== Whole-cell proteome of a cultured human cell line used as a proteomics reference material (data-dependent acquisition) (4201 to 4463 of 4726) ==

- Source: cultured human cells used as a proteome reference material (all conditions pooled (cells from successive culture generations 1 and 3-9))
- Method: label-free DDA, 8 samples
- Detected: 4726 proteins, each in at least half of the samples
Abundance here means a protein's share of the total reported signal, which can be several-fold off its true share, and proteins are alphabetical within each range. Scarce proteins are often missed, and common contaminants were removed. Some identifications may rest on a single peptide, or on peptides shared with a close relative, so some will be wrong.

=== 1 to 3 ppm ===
ABCB1 (ATP-dependent translocase ABCB1) [P08183]; ACBD6 (Acyl-CoA-binding domain-containing protein 6) [Q9BR61]; ACOT8 (Acyl-coenzyme A thioesterase 8) [O14734]; AKT1 (RAC-alpha serine/threonine-protein kinase) [P31749]; ALKBH4 (Alpha-ketoglutarate-dependent dioxygenase alkB homolog 4) [Q9NXW9]; ANKS4B (Ankyrin repeat and SAM domain-containing protein 4B) [Q8N8V4]; APOBEC3B (DNA dC->dU-editing enzyme APOBEC-3B) [Q9UH17]; APPL1 (DCC-interacting protein 13-alpha) [Q9UKG1]; ARHGEF11 (Rho guanine nucleotide exchange factor 11) [O15085]; ARHGEF5/ARHGEF35 (Rho guanine nucleotide exchange factor 5) [Q12774]; ATP11C (Phospholipid-transporting ATPase IG) [Q8NB49]; ATP2B4 (Plasma membrane calcium-transporting ATPase 4) [P23634]; ATP6V0A2 (V-type proton ATPase 116 kDa subunit a 2) [Q9Y487]; BAD (Bcl2-associated agonist of cell death) [Q92934]; BAZ2A (Bromodomain adjacent to zinc finger domain protein 2A) [Q9UIF9]; BCS1L (Mitochondrial chaperone BCS1) [Q9Y276]; BICD2 (Protein bicaudal D homolog 2) [Q8TD16]; BIRC6 (Dual E2 ubiquitin-conjugating enzyme/E3 ubiquitin-protein ligase BIRC6) [Q9NR09]; CAMKK2 (Calcium/calmodulin-dependent protein kinase kinase 2) [Q96RR4].
CCDC51 (Mitochondrial potassium channel) [Q96ER9]; CCDC88A (Girdin) [Q3V6T2]; CHAF1A (Chromatin assembly factor 1 subunit A) [Q13111]; CHD1 (Chromodomain-helicase-DNA-binding protein 1) [O14646]; CHD2 (Chromodomain-helicase-DNA-binding protein 2) [O14647]; CLASP2 (CLIP-associating protein 2) [O75122]; CLMN (Calmin) [Q96JQ2]; COG1 (Conserved oligomeric Golgi complex subunit 1) [Q8WTW3]; COMMD8 (COMM domain-containing protein 8) [Q9NX08]; COQ5 (2-methoxy-6-polyprenyl-1,4-benzoquinol methylase, mitochondrial) [Q5HYK3]; CWC22 (Pre-mRNA-splicing factor CWC22 homolog) [Q9HCG8]; DBT (Lipoamide acyltransferase component of branched-chain alpha-keto acid dehydrogenase complex, mitochondrial) [P11182]; DCAF1 (DDB1- and CUL4-associated factor 1) [Q9Y4B6]; DDAH1 (N(G),N(G)-dimethylarginine dimethylaminohydrolase 1) [O94760]; DHX29 (ATP-dependent RNA helicase DHX29) [Q7Z478]; DHX37 (Probable ATP-dependent RNA helicase DHX37) [Q8IY37]; DHX57 (Putative ATP-dependent RNA helicase DHX57) [Q6P158]; DLGAP4 (Disks large-associated protein 4) [Q9Y2H0]; DNAH3 (Dynein axonemal heavy chain 3) [Q8TD57].
DNM3 (Dynamin-3) [Q9UQ16]; DTX3L (E3 ubiquitin-protein ligase DTX3L) [Q8TDB6]; ECSIT (Evolutionarily conserved signaling intermediate in Toll pathway, mitochondrial) [Q9BQ95]; ELP3 (Elongator complex protein 3) [Q9H9T3]; EPPK1 (Epiplakin) [P58107]; ERAP2 (Endoplasmic reticulum aminopeptidase 2) [Q6P179]; FMO5 (Flavin-containing monooxygenase 5) [P49326]; FOXK2 (Forkhead box protein K2) [Q01167]; FRK (Tyrosine-protein kinase FRK) [P42685]; GCC2 (GRIP and coiled-coil domain-containing protein 2) [Q8IWJ2]; H6PD (GDH/6PGL endoplasmic bifunctional protein) [O95479]; HAUS7 (HAUS augmin-like complex subunit 7) [Q99871]; HLTF (Helicase-like transcription factor) [Q14527]; IDS (Iduronate 2-sulfatase) [P22304]; IVNS1ABP (Influenza virus NS1A-binding protein) [Q9Y6Y0]; KDM2A (Lysine-specific demethylase 2A) [Q9Y2K7]; KIAA1755 (Uncharacterized protein KIAA1755) [Q5JYT7]; KIF3A (Kinesin-like protein KIF3A) [Q9Y496]; KLF16 (Krueppel-like factor 16) [Q9BXK1].
L2HGDH (L-2-hydroxyglutarate dehydrogenase, mitochondrial) [Q9H9P8]; LCP1 (Plastin-2) [P13796]; LIMCH1 (LIM and calponin homology domains-containing protein 1) [Q9UPQ0]; LRBA (Lipopolysaccharide-responsive and beige-like anchor protein) [P50851]; LRP10 (Low-density lipoprotein receptor-related protein 10) [Q7Z4F1]; LRSAM1 (E3 ubiquitin-protein ligase LRSAM1) [Q6UWE0]; MACF1 (Microtubule-actin cross-linking factor 1, isoforms 1/2/3/4/5) [Q9UPN3]; MADD (MAP kinase-activating death domain protein) [Q8WXG6]; MAP3K2/MAP3K3 (Mitogen-activated protein kinase kinase kinase 2) [Q9Y2U5]; MARS2 (Methionine--tRNA ligase, mitochondrial) [Q96GW9]; MEN1 (Menin) [O00255]; MFN1 (Mitofusin-1) [Q8IWA4]; MRM3 (rRNA methyltransferase 3, mitochondrial) [Q9HC36]; MTOR (Serine/threonine-protein kinase mTOR) [P42345]; NCOR2 (Nuclear receptor corepressor 2) [Q9Y618]; NEMF (Ribosome quality control complex subunit NEMF) [O60524]; NEMP1 (Nuclear envelope integral membrane protein 1) [O14524]; NEPRO (Nucleolus and neural progenitor protein) [Q6NW34]; NFX1 (Transcriptional repressor NF-X1) [Q12986].
NOM1 (Nucleolar MIF4G domain-containing protein 1) [Q5C9Z4]; NPEPL1 (Probable aminopeptidase NPEPL1) [Q8NDH3]; NR3C1 (Glucocorticoid receptor) [P04150]; NSMAF (Protein FAN) [Q92636]; NSMCE2 (E3 SUMO-protein ligase NSE2) [Q96MF7]; NSUN5 (28S rRNA (cytosine-C(5))-methyltransferase) [Q96P11]; NUMBL (Numb-like protein) [Q9Y6R0]; OGFOD3 (2-oxoglutarate and iron-dependent oxygenase domain-containing protein 3) [Q6PK18]; ORC4 (Origin recognition complex subunit 4) [O43929]; OXR1 (Oxidation resistance protein 1) [Q8N573]; PANK4 (4'-phosphopantetheine phosphatase) [Q9NVE7]; PANX1 (Pannexin-1) [Q96RD7]; PARD3 (Partitioning defective 3 homolog) [Q8TEW0]; PARL (Presenilin-associated rhomboid-like protein, mitochondrial) [Q9H300]; PCIF1 (mRNA (2'-O-methyladenosine-N(6)-)-methyltransferase) [Q9H4Z3]; PCM1 (Pericentriolar material 1 protein) [Q15154]; PDCL (Phosducin-like protein) [Q13371]; PDK3 ([Pyruvate dehydrogenase (acetyl-transferring)] kinase isozyme 3, mitochondrial) [Q15120]; PDXP/BARGIN (Chronophin) [Q96GD0].
PECAM1 (Platelet endothelial cell adhesion molecule) [P16284]; PEX13 (Peroxisomal membrane protein PEX13) [Q92968]; PGGT1B (Geranylgeranyl transferase type-1 subunit beta) [P53609]; PHIP (PH-interacting protein) [Q8WWQ0]; PIK3C3 (Phosphatidylinositol 3-kinase catalytic subunit type 3) [Q8NEB9]; PINX1 (PIN2/TERF1-interacting telomerase inhibitor 1) [Q96BK5]; POLA1 (DNA polymerase alpha catalytic subunit) [P09884]; POLD3 (DNA polymerase delta subunit 3) [Q15054]; PRKCD (Protein kinase C delta type) [Q05655]; PTPN9 (Tyrosine-protein phosphatase non-receptor type 9) [P43378]; PTPRK (Receptor-type tyrosine-protein phosphatase kappa) [Q15262]; RABEP2 (Rab GTPase-binding effector protein 2) [Q9H5N1]; RAF1 (RAF proto-oncogene serine/threonine-protein kinase) [P04049]; RAI1 (Retinoic acid-induced protein 1) [Q7Z5J4]; RARS2 (Probable arginine--tRNA ligase, mitochondrial) [Q5T160]; RIN1 (Ras and Rab interactor 1) [Q13671]; RNASEH2A (Ribonuclease H2 subunit A) [O75792]; RPUSD2 (Pseudouridylate synthase RPUSD2) [Q8IZ73]; RSRC1 (Serine/Arginine-related protein 53) [Q96IZ7].
RTKN (Rhotekin) [Q9BST9]; SAAL1 (Protein SAAL1) [Q96ER3]; SCFD2 (Sec1 family domain-containing protein 2) [Q8WU76]; SESTD1 (SEC14 domain and spectrin repeat-containing protein 1) [Q86VW0]; SLC12A9 (Solute carrier family 12 member 9) [Q9BXP2]; SLC25A32 (Solute carrier family 25 member 32) [Q9H2D1]; SLC29A3 (Equilibrative nucleoside transporter 3) [Q9BZD2]; SLU7 (Pre-mRNA-splicing factor SLU7) [O95391]; SMPD4 (Sphingomyelin phosphodiesterase 4) [Q9NXE4]; SNTB2 (Beta-2-syntrophin) [Q13425]; SPON2 (Spondin-2) [Q9BUD6]; ST3GAL1 (CMP-N-acetylneuraminate-beta-galactosamide-alpha-2,3-sialyltransferase 1) [Q11201]; STAMBP (STAM-binding protein) [O95630]; SUZ12 (Polycomb protein SUZ12) [Q15022]; TAOK1 (Serine/threonine-protein kinase TAO1) [Q7L7X3]; TFE3 (Transcription factor E3) [P19532]; TFPI (Tissue factor pathway inhibitor) [P10646]; TLK1 (Serine/threonine-protein kinase tousled-like 1) [Q9UKI8]; TRAF6 (TNF receptor-associated factor 6) [Q9Y4K3].
TRIM21 (E3 ubiquitin-protein ligase TRIM21) [P19474]; TRIP11 (Thyroid receptor-interacting protein 11) [Q15643]; TRUB1 (Pseudouridylate synthase TRUB1) [Q8WWH5]; TSEN2 (tRNA-splicing endonuclease subunit Sen2) [Q8NCE0]; TSKU (Tsukushi) [Q8WUA8]; TTC38 (Tetratricopeptide repeat protein 38) [Q5R3I4]; USP47 (Ubiquitin carboxyl-terminal hydrolase 47) [Q96K76]; UTRN (Utrophin) [P46939]; VAC14 (Protein VAC14 homolog) [Q08AM6]; VAV2 (Guanine nucleotide exchange factor VAV2) [P52735]; VPS13C (Intermembrane lipid transfer protein VPS13C) [Q709C8]; VPS35L (VPS35 endosomal protein-sorting factor-like) [Q7Z3J2]; VRK3 (Serine/threonine-protein kinase VRK3) [Q8IV63]; WARS2 (Tryptophan--tRNA ligase, mitochondrial) [Q9UGM6]; WASHC2C (WASH complex subunit 2C) [Q9Y4E1]; WDR26 (WD repeat-containing protein 26) [Q9H7D7]; WDR62 (WD repeat-containing protein 62) [O43379]; ZBTB11 (Zinc finger and BTB domain-containing protein 11) [O95625]; ZDHHC5 (Palmitoyltransferase ZDHHC5) [Q9C0B5].
ZNF217 (Zinc finger protein 217) [O75362].

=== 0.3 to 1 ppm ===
ABCB10 (ATP-binding cassette sub-family B member 10, mitochondrial) [Q9NRK6]; ACAD8 (Isobutyryl-CoA dehydrogenase, mitochondrial) [Q9UKU7]; ACSF3 (Malonate--CoA ligase ACSF3, mitochondrial) [Q4G176]; AFG2A (ATPase family gene 2 protein homolog A) [Q8NB90]; AFTPH (Aftiphilin) [Q6ULP2]; AGL (Glycogen debranching enzyme) [P35573]; AGPAT3 (1-acyl-sn-glycerol-3-phosphate acyltransferase gamma) [Q9NRZ7]; AKAP10 (A-kinase anchor protein 10, mitochondrial) [O43572]; AKAP17A (A-kinase anchor protein 17A) [Q02040]; AMIGO2 (Amphoterin-induced protein 2) [Q86SJ2]; AMPD2 (AMP deaminase 2) [Q01433]; ARHGAP18 (Rho GTPase-activating protein 18) [Q8N392]; ARHGEF12 (Rho guanine nucleotide exchange factor 12) [Q9NZN5]; ARMC6 (Armadillo repeat-containing protein 6) [Q6NXE6]; ARNT (Aryl hydrocarbon receptor nuclear translocator) [P27540].
ASCC3 (Activating signal cointegrator 1 complex subunit 3) [Q8N3C0]; ATP9A (Probable phospholipid-transporting ATPase IIA) [O75110]; ATRN (Attractin) [O75882]; BCKDHA (2-oxoisovalerate dehydrogenase subunit alpha, mitochondrial) [P12694]; C4BPA (C4b-binding protein alpha chain) [P04003]; CACUL1 (CDK2-associated and cullin domain-containing protein 1) [Q86Y37]; CAPZA3 (F-actin-capping protein subunit alpha-3) [Q96KX2]; CC2D1A (Coiled-coil and C2 domain-containing protein 1A) [Q6P1N0]; CDC27 (Cell division cycle protein 27 homolog) [P30260]; CEMIP2 (Cell surface hyaluronidase CEMIP2) [Q9UHN6]; CHAMP1 (Chromosome alignment-maintaining phosphoprotein 1) [Q96JM3]; COL6A2 (Collagen alpha-2(VI) chain) [P12110]; DERPC (Decreased expression in renal and prostate cancer protein) [P0CG12]; DHPS (Deoxyhypusine synthase) [P49366]; DHX33 (ATP-dependent RNA helicase DHX33) [Q9H6R0].
DHX8 (ATP-dependent RNA helicase DHX8) [Q14562]; DNAJC21 (DnaJ homolog subfamily C member 21) [Q5F1R6]; DOCK7 (Dedicator of cytokinesis protein 7) [Q96N67]; ERI3 (ERI1 exoribonuclease 3) [O43414]; GALNS (N-acetylgalactosamine-6-sulfatase) [P34059]; GALNT4 (Polypeptide N-acetylgalactosaminyltransferase 4) [Q8N4A0]; GCA (Grancalcin) [P28676]; GCNT3 (Beta-1,3-galactosyl-O-glycosyl-glycoprotein beta-1,6-N-acetylglucosaminyltransferase 3) [O95395]; GOLGA1 (Golgin subfamily A member 1) [Q92805]; GPATCH2 (G patch domain-containing protein 2) [Q9NW75]; GPR108 (Protein GPR108) [Q9NPR9]; HEATR5B (HEAT repeat-containing protein 5B) [Q9P2D3]; HECTD1 (E3 ubiquitin-protein ligase HECTD1) [Q9ULT8]; HELLS (Lymphoid-specific helicase) [Q9NRZ9]; HTT (Huntingtin) [P42858].
IL13RA2 (Interleukin-13 receptor subunit alpha-2) [Q14627]; INTS11 (Integrator complex subunit 11) [Q5TA45]; INTS8 (Integrator complex subunit 8) [Q75QN2]; KHDC4 (KH homology domain-containing protein 4) [Q7Z7F0]; KYAT1 (Kynurenine--oxoglutarate transaminase 1) [Q16773]; LARS2 (Leucine--tRNA ligase, mitochondrial) [Q15031]; LIG1 (DNA ligase 1) [P18858]; MAN2B1 (Lysosomal alpha-mannosidase) [O00754]; MANBA (Beta-mannosidase) [O00462]; MAP2 (Microtubule-associated protein 2) [P11137]; MAP4K4 (Mitogen-activated protein kinase kinase kinase kinase 4) [O95819]; MAPKAPK3 (MAP kinase-activated protein kinase 3) [Q16644]; MED17 (Mediator of RNA polymerase II transcription subunit 17) [Q9NVC6]; MED23 (Mediator of RNA polymerase II transcription subunit 23) [Q9ULK4]; MYO5A (Unconventional myosin-Va) [Q9Y4I1].
NCOA3 (Nuclear receptor coactivator 3) [Q9Y6Q9]; NHSL3 (NHS-like protein 3) [Q9P206]; ORC2 (Origin recognition complex subunit 2) [Q13416]; PACS1 (Phosphofurin acidic cluster sorting protein 1) [Q6VY07]; PARG (Poly(ADP-ribose) glycohydrolase) [Q86W56]; PDE4DIP (Myomegalin) [Q5VU43]; PHKB (Phosphorylase b kinase regulatory subunit beta) [Q93100]; PHYHIPL (Phytanoyl-CoA hydroxylase-interacting protein-like) [Q96FC7]; PPP1R12C (Protein phosphatase 1 regulatory subunit 12C) [Q9BZL4]; PRRC2A (Protein PRRC2A) [P48634]; PTGFRN (Prostaglandin F2 receptor negative regulator) [Q9P2B2]; PTPN6 (Tyrosine-protein phosphatase non-receptor type 6) [P29350]; RAD51AP1 (RAD51-associated protein 1) [Q96B01]; RB1CC1 (RB1-inducible coiled-coil protein 1) [Q8TDY2]; RNF14 (E3 ubiquitin-protein ligase RNF14) [Q9UBS8].
RPAP1 (RNA polymerase II-associated protein 1) [Q9BWH6]; SAP130 (Histone deacetylase complex subunit SAP130) [Q9H0E3]; SCAF1 (Splicing factor, arginine/serine-rich 19) [Q9H7N4]; SCLY (Selenocysteine lyase) [Q96I15]; SENP1 (Sentrin-specific protease 1) [Q9P0U3]; SH3D19 (SH3 domain-containing protein 19) [Q5HYK7]; SHOC2 (Leucine-rich repeat protein SHOC-2) [Q9UQ13]; SLC25A25 (Mitochondrial adenyl nucleotide antiporter SLC25A25) [Q6KCM7]; SMAD2 (Mothers against decapentaplegic homolog 2) [Q15796]; SNX15 (Sorting nexin-15) [Q9NRS6]; SNX18 (Sorting nexin-18) [Q96RF0]; SREK1 (Splicing regulatory glutamine/lysine-rich protein 1) [Q8WXA9]; STAT5B (Signal transducer and activator of transcription 5B) [P51692]; TACC1 (Transforming acidic coiled-coil-containing protein 1) [O75410]; TAF7 (Transcription initiation factor TFIID subunit 7) [Q15545].
TAP2 (Antigen peptide transporter 2) [Q03519]; TCAF1 (TRPM8 channel-associated factor 1) [Q9Y4C2]; TERF2IP (Telomeric repeat-binding factor 2-interacting protein 1) [Q9NYB0]; THNSL1 (Threonine synthase-like 1) [Q8IYQ7]; TJAP1 (Tight junction-associated protein 1) [Q5JTD0]; TMOD1 (Tropomodulin-1) [P28289]; TRAFD1 (TRAF-type zinc finger domain-containing protein 1) [O14545]; TRAPPC12 (Trafficking protein particle complex subunit 12) [Q8WVT3]; TRAPPC8 (Trafficking protein particle complex subunit 8) [Q9Y2L5]; TSEN54 (tRNA-splicing endonuclease subunit Sen54) [Q7Z6J9]; TTC5 (Tetratricopeptide repeat protein 5) [Q8N0Z6]; USP16 (Ubiquitin carboxyl-terminal hydrolase 16) [Q9Y5T5]; USP24 (Ubiquitin carboxyl-terminal hydrolase 24) [Q9UPU5]; USP36 (Ubiquitin carboxyl-terminal hydrolase 36) [Q9P275]; USP4 (Ubiquitin carboxyl-terminal hydrolase 4) [Q13107].
VEZT (Vezatin) [Q9HBM0]; WDR48 (WD repeat-containing protein 48) [Q8TAF3]; WRNIP1 (ATPase WRNIP1) [Q96S55]; ZNF148 (Zinc finger protein 148) [Q9UQR1]; ZNG1A/ZNG1B/ZNG1E/… (Zinc-regulated GTPase metalloprotein activator 1A) [Q9BRT8].